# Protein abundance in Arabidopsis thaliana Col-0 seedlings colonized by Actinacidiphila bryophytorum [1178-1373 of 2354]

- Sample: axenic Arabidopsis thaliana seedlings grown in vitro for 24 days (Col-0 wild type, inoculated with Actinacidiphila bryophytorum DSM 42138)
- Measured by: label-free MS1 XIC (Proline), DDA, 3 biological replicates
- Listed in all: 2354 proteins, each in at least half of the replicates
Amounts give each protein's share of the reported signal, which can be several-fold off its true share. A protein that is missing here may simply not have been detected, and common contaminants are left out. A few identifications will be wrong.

| Symbol | Accession | Protein | Abundance (ppm) |
| --- | --- | --- | --- |
| At5g26710 | O82462 | Glutamate--tRNA ligase, cytoplasmic | 70 |
| ACLA-1 | Q9SGY2 | ATP-citrate synthase alpha chain protein 1 | 70 |
| At3g62530 | AT3G62530 | ARM repeat superfamily protein | 70 |
| IMPA2 | F4JL11 | Importin subunit alpha-2 | 70 |
| CSY2 | Q9LXS6 | Citrate synthase 2, peroxisomal | 69 |
| LTA3 | Q0WQF7 | Dihydrolipoyllysine-residue acetyltransferase component 1 of pyruvate dehydrogenase complex, mitochondrial | 69 |
| At2g35010 | O64764 | Thioredoxin O1, mitochondrial | 69 |
| NUDT3 | Q8L831 | Nudix hydrolase 3 | 69 |
| GDI1 | Q96254 | Guanosine nucleotide diphosphate dissociation inhibitor 1 | 69 |
| SAL1 | Q42546 | 3'(2'),5'-bisphosphate nucleotidase 1 | 69 |
| GLYR2 | F4I907 | Glyoxylate/succinic semialdehyde reductase 2, chloroplastic | 69 |
| DEGP8 | Q9LU10 | Protease Do-like 8, chloroplastic | 69 |
| FUM2 | Q9FI53 | Fumarate hydratase 2 | 69 |
| ASE2 | Q9STG9 | Amidophosphoribosyltransferase 2, chloroplastic | 69 |
| CYS4 | Q84WT8 | Cysteine proteinase inhibitor 4 | 69 |
| At5g14910 | AT5G14910 | Heavy metal transport/detoxification superfamily protein | 69 |
| WHY3 | Q66GR6 | Single-stranded DNA-binding protein WHY3, chloroplastic | 68 |
| At1g06760 | P26568 | Histone H1.1 | 68 |
| SYT1 | Q9SKR2 | Synaptotagmin-1 | 68 |
| At4g25900 | AT4G25900 | Galactose mutarotase-like superfamily protein | 68 |
| AATP1 | Q39002 | ADP,ATP carrier protein 1, chloroplastic | 68 |
| RPN8A | O24412 | 26S proteasome non-ATPase regulatory subunit 7 homolog A | 68 |
| At2g40660 | AT2G40660 | Nucleic acid-binding, OB-fold-like protein | 68 |
| ACX3 | P0CZ23 | Acyl-coenzyme A oxidase 3, peroxisomal | 67 |
| PP2AA2 | Q38950 | Serine/threonine-protein phosphatase 2A 65 kDa regulatory subunit A beta isoform | 67 |
| At1g18270 | AT1G18270 | ketose-bisphosphate aldolase class-II family protein | 67 |
| HHL1 | Q8LDL0 | Protein HHL1, chloroplastic | 67 |
| PAP12 | Q8LAP6 | Probable plastid-lipid-associated protein 12, chloroplastic | 67 |
| EXL2 | Q9FE06 | Protein EXORDIUM-like 2 | 67 |
| RPP2A | P51407 | Large ribosomal subunit protein P2z | 67 |
| NAA15 | Q8VZM1 | N-terminal acetyltransferase A complex auxiliary subunit NAA15 | 67 |
| ndhN | Q9LVM2 | NAD(P)H-quinone oxidoreductase subunit N, chloroplastic | 67 |
| EMB2768 | Q9M876 | Tyrosine--tRNA ligase, chloroplastic/mitochondrial | 67 |
| RPL38A | O22860 | Large ribosomal subunit protein eL38z/eL38y | 67 |
| At1g33600 | AT1G33600 | Leucine-rich repeat (LRR) family protein | 67 |
| MAP1B | Q9FV52 | Methionine aminopeptidase 1B, chloroplastic | 67 |
| At1g01080 | AT1G01080 | RNA-binding (RRM/RBD/RNP motifs) family protein | 67 |
| ZEP | Q9FGC7 | Zeaxanthin epoxidase, chloroplastic | 66 |
| LYSA1 | Q949X7 | Diaminopimelate decarboxylase 1, chloroplastic | 66 |
| At3g03980 | Q9SQR4 | NADPH-dependent aldehyde reductase-like protein, chloroplastic | 66 |
| TIP1-2 | Q41963 | Aquaporin TIP1-2 | 66 |
| ANN2 | Q9XEE2 | Annexin D2 | 66 |
| NMT2 | Q944H0 | Phosphoethanolamine N-methyltransferase 2 | 66 |
| AAE15 | Q8W471 | Long-chain-fatty-acid--[acyl-carrier-protein] ligase AEE15, chloroplastic | 66 |
| FIB1 | Q9FEF8 | rRNA 2'-O-methyltransferase fibrillarin 1 | 66 |
| At2g44050 | O80575 | 6,7-dimethyl-8-ribityllumazine synthase, chloroplastic | 66 |
| CAP1 | O65902 | Cyclase-associated protein 1 | 66 |
| TIF3I1 | Q38884 | Eukaryotic translation initiation factor 3 subunit I | 66 |
| GRXS16 | Q8H7F6 | Bifunctional monothiol glutaredoxin-S16, chloroplastic | 65 |
| REC2 | F4JKH6 | Protein REDUCED CHLOROPLAST COVERAGE 2 | 65 |
| G6PD1 | Q43727 | Glucose-6-phosphate 1-dehydrogenase 1, chloroplastic | 65 |
| At1g62020 | Q94A40 | Coatomer subunit alpha-1 | 65 |
| At5g35170 | Q8VYL1 | Adenylate kinase 5, chloroplastic | 65 |
| VDE1 | Q39249 | Violaxanthin de-epoxidase, chloroplastic | 65 |
| EMB2761 | F4IFC5 | Threonine--tRNA ligase, chloroplastic/mitochondrial 2 | 65 |
| ENO1 | Q9C9C4 | Enolase 1, chloroplastic | 65 |
| VHA-d2 | Q9LHA4 | V-type proton ATPase subunit d2 | 65 |
| FTSZ2-1 | O82533 | Cell division protein FtsZ homolog 2-1, chloroplastic | 65 |
| CHI3 | Q8VZW3 | Probable chalcone--flavanone isomerase 3 | 64 |
| EXL4 | Q9FY71 | Protein EXORDIUM-like 4 | 64 |
| At5g17000 | AT5G17000 | Zinc-binding dehydrogenase family protein | 64 |
| GATB | Q9FV81 | Glutamyl-tRNA(Gln) amidotransferase subunit B, chloroplastic/mitochondrial | 64 |
| FLA13 | Q9FFH6 | Fasciclin-like arabinogalactan protein 13 | 64 |
| ycf4 | P56788 | Photosystem I assembly protein Ycf4 | 64 |
| CEQORH | Q9SV68 | Chloroplast envelope quinone oxidoreductase homolog | 64 |
| VDAC4 | Q9FKM2 | Mitochondrial outer membrane protein porin 4 | 64 |
| IPMS2 | Q9C550 | 2-isopropylmalate synthase 2, chloroplastic | 63 |
| HXK2 | P93834 | Hexokinase-2 | 63 |
| ALDH10A9 | Q9STS1 | Aminoaldehyde dehydrogenase ALDH10A9, peroxisomal | 63 |
| NMT1 | Q9LTR9 | Glycylpeptide N-tetradecanoyltransferase 1 | 63 |
| ADF2 | Q39251 | Actin-depolymerizing factor 2 | 63 |
| TOC159 | O81283 | Translocase of chloroplast 159, chloroplastic | 63 |
| OVA4 | Q8RXE9 | Tryptophan--tRNA ligase, chloroplastic/mitochondrial | 63 |
| At3g13860 | Q93ZM7 | Chaperonin CPN60-like 2, mitochondrial | 63 |
| ALDH12A1 | Q8VZC3 | Delta-1-pyrroline-5-carboxylate dehydrogenase 12A1, mitochondrial | 63 |
| CYP37 | P82869 | Peptidyl-prolyl cis-trans isomerase CYP37, chloroplastic | 62 |
| ALDH10A8 | Q9S795 | Aminoaldehyde dehydrogenase ALDH10A8, chloroplastic | 62 |
| At1g01800 | AT1G01800 | NAD(P)-binding Rossmann-fold superfamily protein | 62 |
| At3g07470 | AT3G07470 | Protein of unknown function, DUF538 | 62 |
| EGY2 | Q9FFK3 | Probable zinc metalloprotease EGY2, chloroplastic | 62 |
| ATX1 | Q94BT9 | Copper transport protein ATX1 | 62 |
| At3g47070 | AT3G47070 | LOCATED IN: thylakoid, chloroplast thylakoid membrane, chloroplast, chloroplast envelope | 62 |
| At1g12010 | O65378 | 1-aminocyclopropane-1-carboxylate oxidase 3 | 62 |
| At3g52300 | Q9FT52 | ATP synthase subunit d, mitochondrial | 62 |
| PORB | P21218 | Protochlorophyllide reductase B, chloroplastic | 62 |
| At2g27730 | Q9ZUX4 | Uncharacterized protein At2g27730, mitochondrial | 62 |
| At5g17530 | AT5G17530 | phosphoglucosamine mutase family protein | 62 |
| At2g21250 | AT2G21250 | NAD(P)-linked oxidoreductase superfamily protein | 61 |
| NFS2 | Q93WX6 | Cysteine desulfurase 1, chloroplastic | 61 |
| PPC3-1.2 | Q9SIU8 | Probable protein phosphatase 2C 20 | 61 |
| AGP31 | Q9FZA2 | Non-classical arabinogalactan protein 31 | 61 |
| CCT2 | Q940P8 | T-complex protein 1 subunit beta | 61 |
| RFS2 | Q94A08 | Probable galactinol--sucrose galactosyltransferase 2 | 61 |
| GATA | Q9LI77 | Glutamyl-tRNA(Gln) amidotransferase subunit A, chloroplastic/mitochondrial | 61 |
| At1g49750 | AT1G49750 | Leucine-rich repeat (LRR) family protein | 61 |
| AATP2 | P92935 | ADP,ATP carrier protein 2, chloroplastic | 61 |
| MES2 | O80476 | Methylesterase 2 | 60 |
| At5g55070 | Q9FLQ4 | Dihydrolipoyllysine-residue succinyltransferase component of 2-oxoglutarate dehydrogenase complex 1, mitochondrial | 60 |
| At1g52360 | Q9C827 | Coatomer subunit beta'-2 | 60 |
| SS1 | Q9FNF2 | Starch synthase 1, chloroplastic/amyloplastic | 60 |
| AGAL3 | Q8VXZ7 | Alpha-galactosidase 3 | 60 |
| At4g27700 | Q94A65 | Rhodanese-like domain-containing protein 14, chloroplastic | 60 |
| BAM2 | O65258 | Beta-amylase 2, chloroplastic | 60 |
| CRR6 | O82258 | Protein CHLORORESPIRATORY REDUCTION 6, chloroplastic | 59 |
| PFP-BETA1 | Q8W4M5 | Pyrophosphate--fructose 6-phosphate 1-phosphotransferase subunit beta 1 | 59 |
| MTN1 | Q9T0I8 | 5'-methylthioadenosine nucleosidase | 59 |
| STIC2 | O82230 | Nucleoid-associated protein At2g24020, chloroplastic | 59 |
| HISN1A | Q9S762 | ATP phosphoribosyltransferase 1, chloroplastic | 59 |
| NAP1;1 | Q9SZI2 | Nucleosome assembly protein 1;1 | 59 |
| TIF3C1 | O49160 | Eukaryotic translation initiation factor 3 subunit C | 59 |
| IGPS | P49572 | Indole-3-glycerol phosphate synthase, chloroplastic | 59 |
| At2g20360 | Q9SK66 | NADH dehydrogenase [ubiquinone] 1 alpha subcomplex subunit 9, mitochondrial | 59 |
| At3g11400 | AT3G11400 | eukaryotic translation initiation factor 3G1 | 59 |
| RTNLB1 | Q9SUR3 | Reticulon-like protein B1 | 59 |
| FIB2 | Q94AH9 | rRNA 2'-O-methyltransferase fibrillarin 2 | 58 |
| AMC4 | O64517 | Metacaspase-4 | 58 |
| At4g29120 | Q9SZE1 | Probable 3-hydroxyisobutyrate dehydrogenase-like 1, mitochondrial | 58 |
| At5g36230 | AT5G36230 | ARM repeat superfamily protein | 58 |
| At3g47000 | AT3G47000 | Glycosyl hydrolase family protein | 58 |
| FLA10 | Q9LZX4 | Fasciclin-like arabinogalactan protein 10 | 58 |
| UGT73B5 | Q9ZQG4 | UDP-glycosyltransferase 73B5 | 58 |
| FLA9 | Q9ZWA8 | Fasciclin-like arabinogalactan protein 9 | 58 |
| BAM3 | O23553 | Beta-amylase 3, chloroplastic | 58 |
| PDC2 | Q9FFT4 | Pyruvate decarboxylase 2 | 57 |
| ACR12 | Q9LZ23 | ACT domain-containing protein ACR12 | 57 |
| RANBP1A | Q9LMK7 | Ran-binding protein 1 homolog a | 57 |
| At5g13450 | Q96251 | ATP synthase subunit O, mitochondrial | 57 |
| TIC22 | Q9SZB2 | Protein TIC 22, chloroplastic | 57 |
| COPT5 | Q93VM8 | Copper transporter 5 | 57 |
| GDI2 | O24653 | Guanosine nucleotide diphosphate dissociation inhibitor 2 | 56 |
| GAMMACAL1 | Q9FMV1 | Gamma carbonic anhydrase-like 1, mitochondrial | 56 |
| PIP2-7 | P93004 | Aquaporin PIP2-7 | 56 |
| PER33 | P24101 | Peroxidase 33 | 56 |
| TAT | Q9LVY1 | Tyrosine aminotransferase | 56 |
| PDF1B | Q9FUZ2 | Peptide deformylase 1B, chloroplastic/mitochondrial | 56 |
| At5g08300 | P68209 | Succinate--CoA ligase [ADP-forming] subunit alpha-1, mitochondrial | 56 |
| APP1 | F4JQH3 | Aminopeptidase P1 | 55 |
| At4g36195 | AT4G36195 | Serine carboxypeptidase S28 family protein | 55 |
| FAH | Q8RW90 | Fumarylacetoacetase | 55 |
| CYT1 | O22287 | Mannose-1-phosphate guanylyltransferase 1 | 55 |
| At2g21530 | AT2G21530 | SMAD/FHA domain-containing protein | 55 |
| RPP3B | Q9LVC9 | Large ribosomal subunit protein P3y | 55 |
| OHP2 | Q9FEC1 | Light-harvesting complex-like protein OHP2, chloroplastic | 55 |
| DHS1 | P29976 | Phospho-2-dehydro-3-deoxyheptonate aldolase 1, chloroplastic | 55 |
| PER23 | O80912 | Peroxidase 23 | 55 |
| At1g21670 | AT1G21670 | LOCATED IN: cell wall, plant-type cell wall | 55 |
| CYSD2 | Q9SXS7 | Bifunctional L-3-cyanoalanine synthase/cysteine synthase D2 | 54 |
| CAD7 | Q02971 | Cinnamyl alcohol dehydrogenase 7 | 54 |
| At5g08530 | Q9FNN5 | NADH dehydrogenase [ubiquinone] flavoprotein 1, mitochondrial | 54 |
| MFP2 | Q9ZPI5 | Peroxisomal fatty acid beta-oxidation multifunctional protein MFP2 | 54 |
| DHDPS2 | Q9FVC8 | 4-hydroxy-tetrahydrodipicolinate synthase 2, chloroplastic | 54 |
| KAB1 | O23016 | Probable voltage-gated potassium channel subunit beta | 54 |
| RBP45B | Q9SAB3 | Polyadenylate-binding protein RBP45B | 54 |
| PAT1 | Q02166 | Anthranilate phosphoribosyltransferase, chloroplastic | 54 |
| At4g10320 | F4JLM5 | Isoleucine--tRNA ligase, cytoplasmic | 54 |
| YMF19 | P93303 | ATP synthase protein YMF19 | 53 |
| VLN3 | O81645 | Villin-3 | 53 |
| SKL2 | O82290 | Probable inactive shikimate kinase like 2, chloroplastic | 53 |
| rps14 | P56804 | Small ribosomal subunit protein uS14c | 53 |
| TPS7 | Q9LMI0 | Probable alpha,alpha-trehalose-phosphate synthase [UDP-forming] 7 | 53 |
| At2g35040 | AT2G35040 | AICARFT/IMPCHase bienzyme family protein | 53 |
| UGT89C1 | Q9LNE6 | Flavonol 7-O-rhamnosyltransferase | 53 |
| At1g22410 | AT1G22410 | Class-II DAHP synthetase family protein | 53 |
| At3g02770 | Q9M8R9 | Putative 4-hydroxy-4-methyl-2-oxoglutarate aldolase 1 | 53 |
| At2g21870 | Q9SJ12 | Probable ATP synthase 24 kDa subunit, mitochondrial | 53 |
| CHL | Q9STS7 | Chloroplastic lipocalin | 53 |
| SDH6 | Q941A6 | Succinate dehydrogenase subunit 6, mitochondrial | 53 |
| RABB1B | Q38922 | Ras-related protein RABB1b | 53 |
| CPFTSY | O80842 | Cell division protein FtsY homolog, chloroplastic | 53 |
| PDS | Q07356 | 15-cis-phytoene desaturase, chloroplastic/chromoplastic | 53 |
| HCF101 | Q6STH5 | Fe-S cluster assembly factor HCF101, chloroplastic | 53 |
| OTC | O50039 | Ornithine transcarbamylase, chloroplastic | 53 |
| ABCI6 | Q9CAF5 | ABC transporter I family member 6, chloroplastic | 52 |
| GRP3S | Q9ZSJ6 | Glycine-rich protein 3 short isoform | 52 |
| OVA3 | Q9FEA2 | Glutamate--tRNA ligase, chloroplastic/mitochondrial | 52 |
| KPNB1 | Q9FJD4 | Importin subunit beta-1 | 52 |
| RABA5A | Q9FGK5 | Ras-related protein RABA5a | 52 |
| At3g04600 | Q9SR15 | Tryptophan--tRNA ligase, cytoplasmic | 52 |
| EDD1 | Q8L785 | Glycine--tRNA ligase, chloroplastic/mitochondrial 2 | 52 |
| FLAP1 | Q8RWI0 | FLUCTUATING-LIGHT-ACCLIMATION protein 1, chloroplastic | 52 |
| At5g19370 | Q93WI0 | Rhodanese-like/PpiC domain-containing protein 12, chloroplastic | 52 |
| At5g64460 | Q9FGF0 | Phosphoglycerate mutase-like protein 1 | 52 |
| NAD9 | Q95748 | NADH dehydrogenase [ubiquinone] iron-sulfur protein 3 | 52 |
| At5g13980 | Q8LPJ3 | Probable alpha-mannosidase At5g13980 | 52 |
| PCS1 | Q9S7Z3 | Glutathione gamma-glutamylcysteinyltransferase 1 | 52 |
| TOC34 | Q38906 | Translocase of chloroplast 34, chloroplastic | 52 |
| PFP-BETA2 | F4JGR5 | Pyrophosphate--fructose 6-phosphate 1-phosphotransferase subunit beta 2 | 51 |
| AMI1 | Q9FR37 | Amidase 1 | 51 |
| EIF2B | Q41969 | Eukaryotic translation initiation factor 2 subunit beta | 51 |
| At4g27585 | AT4G27585 | SPFH/Band 7/PHB domain-containing membrane-associated protein family | 51 |
| At5g24690 | AT5G24690 | Protein of unknown function (DUF3411) | 51 |
| NAGK | Q9SCL7 | Acetylglutamate kinase, chloroplastic | 51 |
| WHY1 | Q9M9S3 | Single-stranded DNA-binding protein WHY1, chloroplastic | 51 |
| HINT1 | Q8GUN2 | Adenylylsulfatase HINT1 | 51 |
| At5g48480 | Q9LV66 | Uncharacterized protein At5g48480 | 50 |
| GWD3 | Q6ZY51 | Phosphoglucan, water dikinase, chloroplastic | 50 |